**Akkermansia muciniphila Amuc_1585 (Type II secretion system protein E)**

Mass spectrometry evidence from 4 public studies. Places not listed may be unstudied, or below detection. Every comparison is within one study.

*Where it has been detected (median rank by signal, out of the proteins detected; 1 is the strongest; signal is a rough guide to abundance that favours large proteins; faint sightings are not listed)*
* cultured cells  no. 320 of 1100 (2 studies, 250 to 390)
* feces (Mus musculus with Bacteroides caecimuris with Akkermansia muciniphila)  no. 2600 of 3900 (1 study)

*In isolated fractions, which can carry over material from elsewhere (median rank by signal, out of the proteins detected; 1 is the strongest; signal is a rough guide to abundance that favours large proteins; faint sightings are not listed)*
* cultured cells, extracellular vesicles  no. 330 of 1200 (1 study)

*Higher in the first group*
* added Akkermansia muciniphila vs Bacteroides caecimuris alone, in control mice, in feces of gnotobiotic mice colonized with Bacteroides caecimuris: quantified only in wild type, +Akkermansia (n=6)